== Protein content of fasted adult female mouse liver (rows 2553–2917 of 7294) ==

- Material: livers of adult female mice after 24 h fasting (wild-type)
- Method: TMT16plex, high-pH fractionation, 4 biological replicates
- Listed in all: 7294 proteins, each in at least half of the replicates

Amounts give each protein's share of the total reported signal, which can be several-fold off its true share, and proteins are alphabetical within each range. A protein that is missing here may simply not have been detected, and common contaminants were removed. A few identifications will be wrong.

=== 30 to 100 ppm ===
- Abcd1 – ATP-binding cassette sub-family D member 1 [P48410]
- Acmsd – 2-amino-3-carboxymuconate-6-semialdehyde decarboxylase [Q8R519]
- Acot7 – Cytosolic acyl coenzyme A thioester hydrolase [Q91V12]
- Acot8 – Acyl-coenzyme A thioesterase 8 [P58137]
- Actr10 – Actin-related protein 10 [Q9QZB7]
- Adipoq – Adiponectin [Q60994]
- Adpgk – ADP-dependent glucokinase [Q8VDL4]
- Adtrp – Androgen-dependent TFPI-regulating protein [Q8C138]
- Afg1l – AFG1-like ATPase [Q3V384]
- Afg2a – ATPase family gene 2 protein homolog A [Q3UMC0]
- Agfg2 – Arf-GAP domain and FG repeat-containing protein 2 [Q80WC7]
- Agmo – Alkylglycerol monooxygenase [Q8BS35]
- Ago1 – Protein argonaute-1 [Q8CJG1]
- Ahctf1 – Protein ELYS [Q8CJF7]
- Ahnak2 [F7DBB3]
- Akr1b8 – Aldose reductase-related protein 2 [P45377]
- Akr1c20 – Akr1c20 protein [Q8VC77]
- Ap1m1 – AP-1 complex subunit mu-1 [P35585]
- Appl1 – DCC-interacting protein 13-alpha [Q8K3H0]
- Appl2 – DCC-interacting protein 13-beta [Q8K3G9]
- Arfgap3 – ADP-ribosylation factor GTPase-activating protein 3 [Q9D8S3]
- Arhgap35 – Rho GTPase-activating protein 35 [Q91YM2]
- Arpp19 – cAMP-regulated phosphoprotein 19 [P56212]
- Arrb1 – Beta-arrestin-1 [Q8BWG8]
- Asns – Asparagine synthetase [glutamine-hydrolyzing] [Q61024]
- Atg4b – Cysteine protease ATG4B [Q8BGE6]
- Atp5f1d – ATP synthase F(1) complex subunit delta, mitochondrial [Q9D3D9]
- Atp6v0c – V-type proton ATPase 16 kDa proteolipid subunit c [P63082]
- Bcap29 – B-cell receptor-associated protein 29 [Q61334]
- Bccip – BRCA2 and CDKN1A-interacting protein [Q9CWI3]
- Bgn – Biglycan [P28653]
- Bmp2k – BMP-2-inducible protein kinase [Q91Z96]
- C1galt1c1 – C1GALT1-specific chaperone 1 [Q9JMG2]
- C9 – Complement component C9 [P06683]
- Capns1 – Calpain small subunit 1 [O88456]
- Capza1 – F-actin-capping protein subunit alpha-1 [P47753]
- Cavin2 – Caveolae-associated protein 2 [Q63918]
- Ccdc51 – Mitochondrial potassium channel [Q3URS9]
- Ccs – Copper chaperone for superoxide dismutase [Q9WU84]
- Cd82 – CD82 antigen [P40237]
- Cdk6 – Cyclin-dependent kinase 6 [Q64261]
- Ceacam1 – Cell adhesion molecule CEACAM1 [P31809]
- Cfhr4 – Complement factor H-related 4 [E9PUM5]
- Cfl2 – Cofilin-2 [P45591]
- Chn2 – Beta-chimaerin [Q80XD1]
- Clasp2 – CLIP-associating protein 2 [Q8BRT1]
- Clca3a1 – Calcium-activated chloride channel regulator 3A-1 [Q9QX15]
- Cog7 – Conserved oligomeric Golgi complex subunit 7 [Q3UM29]
- Col12a1 – Collagen alpha-1(XII) chain [Q60847]
- Colgalt1 – Procollagen galactosyltransferase 1 [Q8K297]
- Cops8 – COP9 signalosome complex subunit 8 [Q8VBV7]
- Cotl1 – Coactosin-like protein [Q9CQI6]
- Creld1 – Protein disulfide isomerase Creld1 [Q91XD7]
- Crkl – Crk-like protein [P47941]
- Crnkl1 – Crooked neck-like protein 1 [P63154]
- Csrp1 – Cysteine and glycine-rich protein 1 [P97315]
- Ctif – CBP80/20-dependent translation initiation factor [Q6PEE2]
- Ctps2 – CTP synthase 2 [P70303]
- Ctss – Cathepsin S [O70370]
- Cwc22 – Pre-mRNA-splicing factor CWC22 homolog [Q8C5N3]
- Cygb – Cytoglobin [Q9CX80]
- D2hgdh – D-2-hydroxyglutarate dehydrogenase, mitochondrial [Q8CIM3]
- Daam1 – Disheveled-associated activator of morphogenesis 1 [Q8BPM0]
- Dab2 – Disabled homolog 2 [P98078]
- Dcaf8 – DDB1- and CUL4-associated factor 8 [Q8N7N5]
- Dctn4 – Dynactin subunit 4 [Q8CBY8]
- Derl1 – Derlin-1 [Q99J56]
- Dhrs3 – Short-chain dehydrogenase/reductase 3 [O88876]
- Dhrs7 – Dehydrogenase/reductase SDR family member 7 [Q9CXR1]
- Dhrs7b – Dehydrogenase/reductase SDR family member 7B [Q99J47]
- Dido1 – Death-inducer obliterator 1 [Q8C9B9]
- Dnajb12 – DnaJ homolog subfamily B member 12 [Q9QYI4]
- Dnajc19 – Mitochondrial import inner membrane translocase subunit TIM14 [Q9CQV7]
- Dop1b – Protein DOP1B [Q3UHQ6]
- Dpy19l1 – Protein C-mannosyl-transferase DPY19L1 [A6X919]
- Drg1 – Developmentally-regulated GTP-binding protein 1 [P32233]
- Dtymk – Thymidylate kinase [P97930]
- Eepd1 – Endonuclease/exonuclease/phosphatase family domain-containing protein 1 [Q3TGW2]
- Eif1 – Eukaryotic translation initiation factor 1 [P48024]
- Eif2d – Eukaryotic translation initiation factor 2D [Q61211]
- Elac2 – Zinc phosphodiesterase ELAC protein 2 [Q80Y81]
- Elp1 – Elongator complex protein 1 [Q7TT37]
- Elp2 – Elongator complex protein 2 [Q91WG4]
- Emc3 – ER membrane protein complex subunit 3 [Q99KI3]
- Emc7 – Endoplasmic reticulum membrane protein complex subunit 7 [Q9EP72]
- Epn1 – Epsin-1 [Q80VP1]
- Erh – Enhancer of rudimentary homolog [P84089]
- Erlec1 – Endoplasmic reticulum lectin 1 [Q8VEH8]
- Ermp1 – Endoplasmic reticulum metallopeptidase 1 [Q3UVK0]
- Ero1b – ERO1-like protein beta [Q8R2E9]
- F9 – Coagulation factor IX [P16294]
- Fabp2 – Fatty acid-binding protein, intestinal [P55050]
- Fads1 – Acyl-CoA (8-3)-desaturase [Q920L1]
- Fam162a – Protein FAM162A [Q9D6U8]
- Fam210a – Protein FAM210A [Q8BGY7]
- Fam91a1 – Protein FAM91A1 [Q3UVG3]
- Fam98a – Protein FAM98A [Q3TJZ6]
- Fbxo3 – F-box only protein 3 [Q9DC63]
- Fip1l1 – Pre-mRNA 3'-end-processing factor FIP1 [Q9D824]
- Fkbp1a – Peptidyl-prolyl cis-trans isomerase FKBP1A [P26883]
- Fnbp1 – Formin-binding protein 1 [Q80TY0]
- Fxr2 – RNA-binding protein FXR2 [Q9WVR4]
- Galnt2 – Polypeptide N-acetylgalactosaminyltransferase 2 [Q6PB93]
- Ggact – Gamma-glutamylaminecyclotransferase [Q923B0]
- Ggt5 – Glutathione hydrolase 5 proenzyme [Q9Z2A9]
- Gjb1 – Gap junction beta-1 protein [P28230]
- Glb1 – Beta-galactosidase [P23780]
- Glrx – Glutaredoxin-1 [Q9QUH0]
- Gmppb – Mannose-1-phosphate guanylyltransferase catalytic subunit beta [Q8BTZ7]
- Gnaq – Guanine nucleotide-binding protein G(q) subunit alpha [P21279]
- Gnpat – Dihydroxyacetone phosphate acyltransferase [P98192]
- Golim4 – Golgi integral membrane protein 4 [D3YVW2]
- Golph3 – Golgi phosphoprotein 3 [Q9CRA5]
- Gosr1 – Golgi SNAP receptor complex member 1 [O88630]
- Gpat3 – Glycerol-3-phosphate acyltransferase 3 [Q8C0N2]
- Gps1 – COP9 signalosome complex subunit 1 [Q99LD4]
- Gpx3 – Glutathione peroxidase 3 [P46412]
- Gtf2f2 – General transcription factor IIF subunit 2 [Q8R0A0]
- Guk1 – Guanylate kinase [Q64520]
- H1-1 – Histone H1.1 [P43275]
- H2-Q10 – H-2 class I histocompatibility antigen, Q10 alpha chain [P01898]
- Hacd2 – Very-long-chain (3R)-3-hydroxyacyl-CoA dehydratase 2 [Q9D3B1]
- Herc1 – HECT-type E3 ubiquitin transferase [E9PZP8]
- Hint1 – Adenosine 5'-monophosphoramidase HINT1 [P70349]
- Hmga1 – High mobility group protein HMG-I/HMG-Y [P17095]
- Hmgb2 – High mobility group protein B2 [P30681]
- Hpgd – 15-hydroxyprostaglandin dehydrogenase [NAD(+)] [Q8VCC1]
- Hs1bp3 – HCLS1-binding protein 3 [Q3TC93]
- Hsd3b7 – 3 beta-hydroxysteroid dehydrogenase type 7 [Q9EQC1]
- Hspa12a – Heat shock 70 kDa protein 12A [Q8K0U4]
- Ifi35 – Interferon-induced 35 kDa protein homolog [Q9D8C4]
- Ilkap – Integrin-linked kinase-associated serine/threonine phosphatase 2C [Q8R0F6]
- Inf2 – Inverted formin-2 [Q0GNC1]
- Ints1 – Integrator complex subunit 1 [Q6P4S8]
- Ints3 – Integrator complex subunit 3 [Q7TPD0]
- Ipo4 – Importin-4 [Q8VI75]
- Iscu – Iron-sulfur cluster assembly enzyme ISCU [Q9D7P6]
- Itga2b – Integrin alpha-IIb [Q9QUM0]
- Itgb2 – Integrin beta-2 [P11835]
- Kank1 – KN motif and ankyrin repeat domains 1 [E9Q238]
- Kctd12 – BTB/POZ domain-containing protein KCTD12 [Q6WVG3]
- Lancl1 – Glutathione S-transferase LANCL1 [O89112]
- Larp4b – La-related protein 4B [Q6A0A2]
- Larp7 – La-related protein 7 [Q05CL8]
- Lemd2 – LEM domain-containing protein 2 [Q6DVA0]
- Letmd1 – LETM1 domain-containing protein 1 [Q924L1]
- Lmf2 – Lipase maturation factor 2 [Q8C3X8]
- Lpgat1 – Acyl-CoA:lysophosphatidylglycerol acyltransferase 1 [Q91YX5]
- Lsg1 – Large subunit GTPase 1 homolog [Q3UM18]
- Lsr – Lipolysis-stimulated lipoprotein receptor [Q99KG5]
- Lss – Lanosterol synthase [Q8BLN5]
- Lypla2 – Acyl-protein thioesterase 2 [Q9WTL7]
- M6pr – Cation-dependent mannose-6-phosphate receptor [P24668]
- Maea – E3 ubiquitin-protein transferase MAEA [Q4VC33]
- Magoh/Magohb – Protein mago nashi homolog [P61327]
- Magt1 – Dolichyl-diphosphooligosaccharide--protein glycosyltransferase subunit MAGT1 [Q9CQY5]
- Man1a2 – Mannosyl-oligosaccharide 1,2-alpha-mannosidase IB [P39098]
- Map7 – Ensconsin [O88735]
- Mapk14 – Mitogen-activated protein kinase 14 [P47811]
- Mapk9 – Mitogen-activated protein kinase 9 [Q9WTU6]
- Mark3 – MAP/microtubule affinity-regulating kinase 3 [Q03141]
- Mat2a – S-adenosylmethionine synthase isoform type-2 [Q3THS6]
- Mbl2 – Mannose-binding protein C [P41317]
- Mboat7 – Membrane-bound acylglycerophosphatidylinositol O-acyltransferase MBOAT7 [Q8CHK3]
- Mcee – Methylmalonyl-CoA epimerase, mitochondrial [Q9D1I5]
- Mcu – Calcium uniporter protein, mitochondrial [Q3UMR5]
- Miga2 – Mitoguardin 2 [Q8BK03]
- Mindy1 – Ubiquitin carboxyl-terminal hydrolase MINDY-1 [Q76LS9]
- Mios – GATOR2 complex protein MIOS [Q8VE19]
- Mri1 – Methylthioribose-1-phosphate isomerase [Q9CQT1]
- Mroh1 – Maestro heat-like repeat-containing protein family member 1 [E0CZ22]
- Mrpl24 – Large ribosomal subunit protein uL24m [Q9CQ06]
- Mrpl28 – Large ribosomal subunit protein bL28m [Q9D1B9]
- Mrps15 – Small ribosomal subunit protein uS15m [Q9DC71]
- Mrps23 – Small ribosomal subunit protein mS23 [Q8VE22]
- Mrps34 – Small ribosomal subunit protein mS34 [Q9JIK9]
- Mtfr1l – Mitochondrial fission regulator 1-like [Q9CWE0]
- Mtif2 – Translation initiation factor IF-2, mitochondrial [Q91YJ5]
- Mtmr10 – Myotubularin-related protein 10 [Q7TPM9]
- Mvd – Diphosphomevalonate decarboxylase [Q99JF5]
- Nadsyn1 – Glutamine-dependent NAD(+) synthetase [Q711T7]
- Ncbp1 – Nuclear cap-binding protein subunit 1 [Q3UYV9]
- Ndufa4 – Cytochrome c oxidase subunit NDUFA4 [Q62425]
- Ndufaf7 – Protein arginine methyltransferase NDUFAF7, mitochondrial [Q9CWG8]
- Ndufb4 – NADH dehydrogenase [ubiquinone] 1 beta subcomplex subunit 4 [Q9CQC7]
- Ndufb8 – NADH dehydrogenase [ubiquinone] 1 beta subcomplex subunit 8, mitochondrial [Q9D6J5]
- Nedd8 – Ubiquitin-like protein NEDD8 [P29595]
- Nek9 – Serine/threonine-protein kinase Nek9 [Q8K1R7]
- Nfia – Nuclear factor 1 A-type [Q02780]
- Ngef – Ephexin-1 [Q8CHT1]
- Nhlrc2 – NHL repeat-containing protein 2 [Q8BZW8]
- Nipbl – Nipped-B-like protein [Q6KCD5]
- Nipsnap2 – Protein NipSnap homolog 2 [O55126]
- Nmral1 – NmrA-like family domain-containing protein 1 [Q8K2T1]
- Nostrin – Nostrin [Q6WKZ7]
- Npl – N-acetylneuraminate lyase [Q9DCJ9]
- Nras – GTPase NRas [P08556]
- Nubpl – Iron-sulfur cluster transfer protein NUBPL [Q9CWD8]
- Nudt21 – Cleavage and polyadenylation specificity factor subunit 5 [Q9CQF3]
- Nudt5 – ADP-sugar pyrophosphatase [Q9JKX6]
- Numb – Protein numb homolog [Q9QZS3]
- Nup50 – Nuclear pore complex protein Nup50 [Q9JIH2]
- Nup62 – Nuclear pore glycoprotein p62 [Q63850]
- Odr4 – Protein odr-4 homolog [Q4PJX1]
- Ormdl2 – ORM1-like protein 2 [Q9CQZ0]
- Oxnad1 – Oxidoreductase NAD-binding domain-containing protein 1 [Q8VE38]
- P01644 – Ig kappa chain V-V region HP R16.7
- P01843 – Ig lambda-1 chain C region
- Pam16 – Mitochondrial import inner membrane translocase subunit TIM16 [Q9CQV1]
- Pcmtd1 – Protein-L-isoaspartate O-methyltransferase domain-containing protein 1 [P59913]
- Pdcd10 – Programmed cell death protein 10 [Q8VE70]
- Pde12 – 2',5'-phosphodiesterase 12 [Q3TIU4]
- Pecam1 – Platelet endothelial cell adhesion molecule [Q08481]
- Pex16 – Peroxisomal membrane protein PEX16 [Q91XC9]
- Pex7 – Peroxisomal targeting signal 2 receptor [P97865]
- Pfdn2 – Prefoldin subunit 2 [O70591]
- Phyhd1 – Phytanoyl-CoA dioxygenase domain-containing protein 1 [Q9DB26]
- Pik3cb – Phosphatidylinositol 4,5-bisphosphate 3-kinase catalytic subunit beta isoform [Q8BTI9]
- Pip4k2b – Phosphatidylinositol 5-phosphate 4-kinase type-2 beta [Q80XI4]
- Pisd – Phosphatidylserine decarboxylase proenzyme, mitochondrial [Q8BSF4]
- Pitpnc1 – Cytoplasmic phosphatidylinositol transfer protein 1 [Q8K4R4]
- Pkn2 – Serine/threonine-protein kinase N2 [Q8BWW9]
- Pkp4 – Plakophilin-4 [Q68FH0]
- Pla2g12b – Group XIIB secretory phospholipase A2-like protein [Q99P27]
- Pla2g6 – 85/88 kDa calcium-independent phospholipase A2 [P97819]
- Plek – Pleckstrin [Q9JHK5]
- Plekha5 – Pleckstrin homology domain containing, family A member 5 [E9Q6H8]
- Plrg1 – Pleiotropic regulator 1 [Q922V4]
- Plxnb1 – Plexin-B1 [Q8CJH3]
- Pnkp – Bifunctional polynucleotide phosphatase/kinase [Q9JLV6]
- Pnpla7 – Patatin-like phospholipase domain-containing protein 7 [A2AJ88]
- Poldip3 – Polymerase delta-interacting protein 3 [Q8BG81]
- Pon2 – Serum paraoxonase/arylesterase 2 [Q62086]
- Ppil1 – Peptidyl-prolyl cis-trans isomerase-like 1 [Q9D0W5]
- Ppme1 – Protein phosphatase methylesterase 1 [Q8BVQ5]
- Ppp1r10 – Serine/threonine-protein phosphatase 1 regulatory subunit 10 [Q80W00]
- Ppp1r12c – Protein phosphatase 1 regulatory subunit 12C [Q3UMT1]
- Ppp1r8 – Nuclear inhibitor of protein phosphatase 1 [Q8R3G1]
- Ppp2r5e – Serine/threonine-protein phosphatase 2A 56 kDa regulatory subunit epsilon isoform [Q61151]
- Ppp3ca – Protein phosphatase 3 catalytic subunit alpha [P63328]
- Ppp4r2 – Serine/threonine-protein phosphatase 4 regulatory subunit 2 [Q0VGB7]
- Ppt1 – Palmitoyl-protein thioesterase 1 [O88531]
- Prdx4 – Peroxiredoxin-4 [O08807]
- Prpsap2 – Phosphoribosyl pyrophosphate synthase-associated protein 2 [Q8R574]
- Prune1 – Exopolyphosphatase PRUNE1 [Q8BIW1]
- Psme3 – Proteasome activator complex subunit 3 [P61290]
- Psmg1 – Proteasome assembly chaperone 1 [Q9JK23]
- Psmg2 – Proteasome assembly chaperone 2 [Q9EST4]
- Ptbp3 – Polypyrimidine tract-binding protein 3 [Q8BHD7]
- Ptgr1 – Prostaglandin reductase 1 [Q91YR9]
- Ptgs1 – Prostaglandin G/H synthase 1 [P22437]
- Ptk2 – Focal adhesion kinase 1 [P34152]
- Ptk2b – Protein-tyrosine kinase 2-beta [Q9QVP9]
- Ptpa – Serine/threonine-protein phosphatase 2A activator [P58389]
- Pxmp2 – Peroxisomal membrane protein 2 [P42925]
- Pxmp4 – Peroxisomal membrane protein 4 [Q9JJW0]
- Q8VE95 – UPF0598 protein C8orf82 homolog
- Qki – KH domain-containing RNA-binding protein QKI [Q9QYS9]
- Rab1b – Ras-related protein Rab-1B [Q9D1G1]
- Rab43 – Ras-related protein Rab-43 [Q8CG50]
- Rae1 – mRNA export factor [Q8C570]
- Rap1gds1 – Rap1 GTPase-GDP dissociation stimulator 1 [E9Q912]
- Rbbp4 – Histone-binding protein RBBP4 [Q60972]
- Rbks – Ribokinase [Q8R1Q9]
- Rbm12 – RNA-binding protein 12 [Q8R4X3]
- Rcn2 – Reticulocalbin-2 [Q8BP92]
- Rexo2 – Oligoribonuclease, mitochondrial [Q9D8S4]
- Rheb – GTP-binding protein Rheb [Q921J2]
- Rhog – Rho-related GTP-binding protein RhoG [P84096]
- Rnf20 – E3 ubiquitin-protein ligase BRE1A [Q5DTM8]
- Rnmt – mRNA cap guanine-N(7) methyltransferase [Q9D0L8]
- Rnps1 – RNA-binding protein with serine-rich domain 1 [Q99M28]
- Rpl22 – Large ribosomal subunit protein eL22 [P67984]
- Rpl36 – Large ribosomal subunit protein eL36 [P47964]
- Rps27l – Small ribosomal subunit protein eS27-like [Q6ZWY3]
- Rptor – Regulatory-associated protein of mTOR [Q8K4Q0]
- Rrm1 – Ribonucleoside-diphosphate reductase large subunit [P07742]
- Rtf1 – RNA polymerase-associated protein RTF1 homolog [A2AQ19]
- Rusf1 – RUS family member 1 [Q91W34]
- Rwdd1 – RWD domain-containing protein 1 [Q9CQK7]
- Rxra – Retinoic acid receptor RXR-alpha [P28700]
- Saraf – Store-operated calcium entry-associated regulatory factor [Q8R3Q0]
- Sarnp – SAP domain-containing ribonucleoprotein [Q9D1J3]
- Sat2 – Thialysine N-epsilon-acetyltransferase [Q6P8J2]
- Sbf1 – Myotubularin-related protein 5 [Q6ZPE2]
- Scfd2 – Sec1 family domain-containing protein 2 [Q8BTY8]
- Sco1 – Protein SCO1 homolog, mitochondrial [Q5SUC9]
- Scyl1 – N-terminal kinase-like protein [Q9EQC5]
- Sec24b – SEC24 homolog B, COPII coat complex component [Q80ZX0]
- Seh1l – Nucleoporin SEH1 [Q8R2U0]
- Serpind1 – Heparin cofactor 2 [P49182]
- Serpinf1 – Pigment epithelium-derived factor [P97298]
- Sf3b6 – Splicing factor 3B subunit 6 [P59708]
- Sgk2 – Serine/threonine-protein kinase Sgk2 [Q9QZS5]
- Sh3gl1 – Endophilin-A2 [Q62419]
- Sirt2 – NAD-dependent protein deacetylase sirtuin-2 [Q8VDQ8]
- Sirt5 – NAD-dependent protein deacylase sirtuin-5, mitochondrial [Q8K2C6]
- Skic8 – Superkiller complex protein 8 [Q9ERF3]
- Slc10a1 – Hepatic sodium/bile acid cotransporter [O08705]
- Slc14a1 – Urea transporter 1 [Q8VHL0]
- Slc16a7 – Monocarboxylate transporter 2 [O70451]
- Slc35a3 – Solute carrier family 35 (UDP-N-acetylglucosamine (UDP-GlcNAc) transporter), member 3 [E9Q3V2]
- Slc7a2 – Cationic amino acid transporter 2 [P18581]
- Smchd1 – Structural maintenance of chromosomes flexible hinge domain-containing protein 1 [Q6P5D8]
- Smpd2 – Sphingomyelin phosphodiesterase 2 [O70572]
- Snap29 – Synaptosomal-associated protein 29 [Q9ERB0]
- Snap47 – Synaptosomal-associated protein 47 [Q8R570]
- Snrpa – U1 small nuclear ribonucleoprotein A [Q62189]
- Snrpb2 – U2 small nuclear ribonucleoprotein B'' [Q9CQI7]
- Sntb2 – Beta-2-syntrophin [Q61235]
- Snu13 – NHP2-like protein 1 [Q9D0T1]
- Sra1 – Steroid receptor RNA activator 1 [Q80VJ2]
- Stam – Signal transducing adapter molecule 1 [P70297]
- Strn – Striatin [O55106]
- Stx5 – Syntaxin-5 [Q8K1E0]
- Stxbp2 – Syntaxin-binding protein 2 [Q64324]
- Sult3a1 – Amine sulfotransferase [O35403]
- Supv3l1 – ATP-dependent RNA helicase SUPV3L1, mitochondrial [Q80YD1]
- Surf4 – Surfeit locus protein 4 [Q64310]
- Sympk – Symplekin [Q80X82]
- Synrg – Synergin gamma [Q5SV85]
- Tapbp – Tapasin [Q9R233]
- Tapbpl – Tapasin-related protein [Q8VD31]
- Tapt1 – Transmembrane anterior posterior transformation protein 1 [Q4VBD2]
- Tcf25 – Ribosome quality control complex subunit TCF25 [Q8R3L2]
- Tgoln1/Tgoln2 – Trans-Golgi network integral membrane protein 1 [Q62313]
- Them4 – Acyl-coenzyme A thioesterase THEM4 [Q3UUI3]
- Thoc1 – THO complex subunit 1 [Q8R3N6]
- Thoc5 – THO complex subunit 5 homolog [Q8BKT7]
- Thumpd3 – tRNA (guanine(6)-N(2))-methyltransferase THUMP3 [P97770]
- Thyn1 – Thymocyte nuclear protein 1 [Q91YJ3]
- Tial1 – Nucleolysin TIAR [P70318]
- Timm17b – Mitochondrial import inner membrane translocase subunit Tim17-B [Q9Z0V7]
- Timm23 – Mitochondrial import inner membrane translocase subunit Tim23 [Q9WTQ8]
- Tmem43 – Transmembrane protein 43 [Q9DBS1]
- Tns3 – Tensin-3 [Q5SSZ5]
- Top3b – DNA topoisomerase 3-beta-1 [Q9Z321]
- Trabd – TraB domain-containing protein [Q99JY4]
- Trip4 – Activating signal cointegrator 1 [Q9QXN3]
- Tsnax – Translin-associated protein X [Q9QZE7]
- Txlng – Gamma-taxilin [Q8BHN1]
- Ube2h – Ubiquitin-conjugating enzyme E2 H [P62257]
- Ube2i – SUMO-conjugating enzyme UBC9 [P63280]
- Ube3c – Ubiquitin-protein ligase E3C [Q80U95]
- Ubfd1 – Ubiquitin domain-containing protein UBFD1 [Q78JW9]
- Ufc1 – Ubiquitin-fold modifier-conjugating enzyme 1 [Q9CR09]
- Vav2 – Guanine nucleotide exchange factor VAV2 [Q60992]
- Vbp1 – Prefoldin subunit 3 [P61759]
- Vps18 – Vacuolar protein sorting-associated protein 18 homolog [Q8R307]
- Vps26b – Vacuolar protein sorting-associated protein 26B [Q8C0E2]
- Vps39 – Vam6/Vps39-like protein [Q8R5L3]
- Vps50 – Syndetin [Q8CI71]
- Vps53 – Vacuolar protein sorting-associated protein 53 homolog [Q8CCB4]
- Wasf2 – Actin-binding protein WASF2 [Q8BH43]
- Wasl – Actin nucleation-promoting factor WASL [Q91YD9]
- Wbp2 – WW domain-binding protein 2 [P97765]
- Wdr33 – pre-mRNA 3' end processing protein WDR33 [Q8K4P0]
- Wdr48 – WD repeat-containing protein 48 [Q8BH57]
- Wdr81 – WD repeat-containing protein 81 [Q5ND34]
- Wrnip1 – ATPase WRNIP1 [Q91XU0]
- Yars2 – Tyrosine--tRNA ligase, mitochondrial [Q8BYL4]
- Ywhaq – 14-3-3 protein theta [P68254]
- Zc3h11a – Zinc finger CCCH domain-containing protein 11A [Q6NZF1]
- Znf207 – BUB3-interacting and GLEBS motif-containing protein ZNF207 [Q9JMD0]
- Zw10 – Centromere/kinetochore protein zw10 homolog [O54692]